Pseudomonas aeruginosa hflK (Protein HflK)

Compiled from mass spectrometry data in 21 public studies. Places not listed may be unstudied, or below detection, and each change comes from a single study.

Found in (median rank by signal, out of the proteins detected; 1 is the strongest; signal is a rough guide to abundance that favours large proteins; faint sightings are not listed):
pellicle biofilm | #180 of 1800 (1 study)
cultured cells | #230 of 2700 (16 studies, middle half 130 to 320)
cultured cells (Pseudomonas aeruginosa with Pseudomonas phage WCHPA-P1) | #310 of 3400 (1 study)
intracellular in epithelial cells (Pseudomonas aeruginosa with Homo sapiens) | #510 of 4200 (1 study)
cultured cells (Pseudomonas aeruginosa with Pseudomonas phage phiKZ) | #790 of 3000 (2 studies, 160 to 1400)

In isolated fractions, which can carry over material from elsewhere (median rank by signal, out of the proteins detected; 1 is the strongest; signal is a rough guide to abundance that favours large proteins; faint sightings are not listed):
cultured cells, extracellular vesicles | #280 of 1500 (2 studies, 150 to 410)

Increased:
Pseudomonas aeruginosa clinical isolate LESB58 grown in cation-adjusted Mueller-Hinton broth | carbenicillin (4 h) vs untreated 4 h control | 2.2-fold (n=4)

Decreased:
Pseudomonas aeruginosa PA14 cultures | SsoPox W263I lactonase vs inactive SsoPox 5A8 | 2.9-fold (n=4)
Pseudomonas aeruginosa PA14 cultures | GcL lactonase vs inactive SsoPox 5A8 | 2.3-fold (n=4)
Pseudomonas aeruginosa PA14 cultures | SsoPox W263I plus GcL lactonases vs inactive SsoPox 5A8 | 2.6-fold (n=4)
Pseudomonas aeruginosa UCBPP-PA14 cells in MOPS minimal medium | nutrient-replete growth vs 48 h nitrogen starvation | 2-fold (n=4)